Transcriptional regulatory protein GltR (gltR), Pseudomonas aeruginosa [G3XCY6]

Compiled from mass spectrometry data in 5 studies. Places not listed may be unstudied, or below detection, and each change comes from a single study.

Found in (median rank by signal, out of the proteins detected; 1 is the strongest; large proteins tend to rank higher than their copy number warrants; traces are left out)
* cultured cells [#2200 of 3800 (4 studies, 1900 to 2600)]
* cultured cells (Pseudomonas aeruginosa with Pseudomonas phage WCHPA-P1) [#2400 of 3400 (1 study)]

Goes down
* Pseudomonas aeruginosa clinical isolate LESB58 grown in cation-adjusted Mueller-Hinton broth | hydrogen peroxide (2 h) vs untreated 2 h control | 1.8-fold (n=4)
* Pseudomonas aeruginosa clinical isolate LESB58 grown in cation-adjusted Mueller-Hinton broth | carbenicillin (4 h) vs untreated 4 h control | 1.5-fold (n=4)
* Pseudomonas aeruginosa clinical isolate LESB58 grown in cation-adjusted Mueller-Hinton broth | piperacillin (4 h) vs untreated 4 h control | 1.7-fold (n=4)
* Pseudomonas aeruginosa PAO1 cells | 10 µM D3 vs DMSO | 1.7-fold (n=4)